rpm-1, E3 ubiquitin-protein ligase rpm-1 in Caenorhabditis elegans

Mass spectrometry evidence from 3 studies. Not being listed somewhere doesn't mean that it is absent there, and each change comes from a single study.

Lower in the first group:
- UV-B (60 mJ/cm2, 6 h) vs mock treatment [whole L1 larvae of Caenorhabditis elegans (wild type N2)]: 3.5-fold (n=5)

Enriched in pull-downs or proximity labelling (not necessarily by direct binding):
- GS::RPM-1 (wild-type or ligase-dead) pull-down vs GS::GFP pull-down [mixed-stage Caenorhabditis elegans whole-animal lysates, GS-tag affinity purifications]: quantified only in RPM-1 baits (n=6)
- UFD-3 TurboID pull-down vs no TurboID control [streptavidin pull-downs from Caenorhabditis elegans worms]: quantified only in UFD-3 TurboID (n=3)